# Traf3ip3 (TRAF3-interacting JNK-activating modulator), Mus musculus

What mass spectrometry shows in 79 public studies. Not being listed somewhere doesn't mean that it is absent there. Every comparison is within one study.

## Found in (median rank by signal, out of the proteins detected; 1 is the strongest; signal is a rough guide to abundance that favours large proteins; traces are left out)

- naive CD4+ T cells: rank 1100 of 4200 (2 studies, 580 to 1600)
- peritoneal exudate cells: rank 1200 of 4700 (1 study)
- naive CD8+ T cells: rank 1300 of 4700 (2 studies, 1200 to 1300)
- B cells: rank 1400 of 6000 (3 studies, 730 to 1500)
- spleen B cells: rank 1500 of 5900 (2 studies, 1400 to 1600)
- marginal zone B cells: rank 1500 of 4900 (1 study)
- splenic marginal zone B cells: rank 1500 of 4900 (1 study)
- Th17 cells: rank 1800 of 6000 (1 study)
- T cells: rank 2100 of 6100 (3 studies, 1300 to 3300)
- Th2 cells: rank 2300 of 7200 (2 studies, 1700 to 3000)
- skeletal muscle: rank 1900 of 4600 (1 study)
- bone marrow neutrophils: rank 1900 of 4000 (3 studies, 1300 to 2500)
- blood basophils: rank 1900 of 3700 (1 study)
- blood progenitor cells: rank 2800 of 8300 (1 study)
- CD4+ T cells: rank 2600 of 7100 (7 studies, 940 to 3500)
- activated CD4+ T cells: rank 2200 of 4600 (2 studies, 2100 to 2300)
- activated B cells: rank 2800 of 7800 (2 studies, 2400 to 3200)
- lymph node T cells: rank 2700 of 7000 (1 study)
- peritoneal mast cells: rank 2200 of 4700 (1 study)
- natural killer cells: rank 2200 of 4600 (2 studies, 1700 to 2700)
- synovial fluid cells: rank 1800 of 3100 (1 study)
- lung neutrophils: rank 2200 of 4200 (1 study)
- cytotoxic T cells: rank 2700 of 6600 (5 studies, 2500 to 3200)
- CD8+ T cells: rank 2800 of 6700 (11 studies, middle half 2200 to 2900)
- blood myeloid cells: rank 2700 of 6000 (1 study)
- MutuDC cells: rank 2800 of 6400 (1 study)
- spleen: rank 3000 of 7100 (8 studies, middle half 2100 to 4000)
- retina: rank 2800 of 6100 (2 studies, 2200 to 3400)
- bone marrow pro/pre-B cells: rank 2400 of 4200 (1 study)
- activated splenocytes: rank 2600 of 5000 (1 study)
- preMegE bone marrow progenitors: rank 2500 of 4200 (1 study)
- Hoxb8-derived neutrophils: rank 2500 of 3900 (1 study)
- hematopoietic progenitor cells: rank 3300 of 6600 (1 study)
- Hoxb8 progenitor cells: rank 2900 of 4800 (1 study)
- AML cells: rank 3200 of 5600 (1 study)
- thymus: rank 3800 of 7900 (2 studies, 3500 to 4000)
- peritoneal macrophages: rank 3600 of 6800 (1 study)
- splenic red pulp macrophages: rank 3600 of 6400 (1 study)
- BMA3.1A7 cells: rank 3600 of 5500 (1 study)
- bone marrow inflammatory monocytes: rank 4200 of 6700 (1 study)
- spinal cord macrophages: rank 4700 of 8400 (1 study)
- pelvis: rank 4000 of 6100 (1 study)
- bone marrow-derived macrophages: rank 4600 of 7800 (1 study)
- femur: rank 4200 of 6200 (1 study)
- γδT17 cells: rank 4200 of 6100 (1 study)
- forearm bone: rank 4400 of 6400 (1 study)
- microglia: rank 4700 of 7000 (1 study)

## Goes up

- primary B cells from mouse lymph nodes, activated in culture | rapamycin vs no rapamycin, both with anti-IgM + anti-CD40 + IL-4 | 1.7× (n=3)
- primary B cells from mouse lymph nodes | MYCi361 vs untreated, both activated | 1.7× (n=3)
- cultured primary mouse mast cells | IgE and IL-33 vs untreated | quantified only in IgE + IL-33 (n=4)
- spleen of C57BL/6J mice | 4 weeks vs 1 week of age | 3.3× (n=10)

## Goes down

- primary B cells from mouse lymph nodes | activated vs naive | 2.8× (n=3)
- CD19+ B cells sorted from lymph nodes of adult C57BL/6 mice | LPS and IL-4 (24 h) vs naive | 1.8× (n=3)
- B cells purified from lymph nodes of adult C57BL/6 mice | anti-CD40 (40 h) vs naive | 1.5× (n=3)
- B cells purified from lymph nodes of adult C57BL/6 mice | anti-CD40 + IL-4 (40 h) vs naive | 2.3× (n=3)
- B cells purified from lymph nodes of adult C57BL/6 mice | anti-IgM (40 h) vs naive | 2.5× (n=3)
- B cells purified from lymph nodes of adult C57BL/6 mice | anti-IgM + anti-CD40 (40 h) vs naive | 3.1× (n=3); this study has 2 more such comparisons
- membrane fraction of bone marrow cells from INR leukemic mice co-cultured with bone marrow endothelial cells | Compound 27 Elovl1 inhibitor (7 days) vs vehicle | 1.9× (n=3)
- CD8+ T cells from wild-type mice | CD3/CD28 stimulation for 48 h vs not stimulated, Foxk1 knockout | 3× (n=4)
- mouse embryonic stem cells (E14TG2a) differentiated towards epiblast-like cells | 48 h of epiblast-like cell induction vs untreated | 5.1× (n=4)
- mouse embryonic stem cells (E14TG2a) differentiated towards epiblast-like cells | 72 h of epiblast-like cell induction vs untreated | quantified only in 0 min (n=4)

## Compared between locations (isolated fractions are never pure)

- Mus musculus | sorted mast cells vs total peritoneal exudate cells | 1.9× lower (n=6)
- Mus musculus | preCFU-E vs preMegE, both wild type | 3.3× lower (n=3)
- Mus musculus | thymus vs spleen | 5.1× lower (n=3)